**ILV1, Threonine dehydratase, Candida albicans**

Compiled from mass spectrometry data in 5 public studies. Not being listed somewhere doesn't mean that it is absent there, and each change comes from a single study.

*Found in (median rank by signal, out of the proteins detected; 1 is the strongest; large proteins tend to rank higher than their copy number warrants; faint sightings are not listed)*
  cultured cells [no. 800 of 3600 (3 studies, 730 to 1000)]
  bone marrow-derived macrophages (Mus musculus with Candida albicans) [no. 3000 of 9300 (1 study)]

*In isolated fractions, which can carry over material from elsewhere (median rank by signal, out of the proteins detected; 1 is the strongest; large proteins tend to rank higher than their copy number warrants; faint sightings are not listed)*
  cultured cells, mitochondria [no. 200 of 2000 (1 study)]

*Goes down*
  Spider medium vs YNB minimal medium [Candida albicans SC5314 cells]: 2.1× (n=4)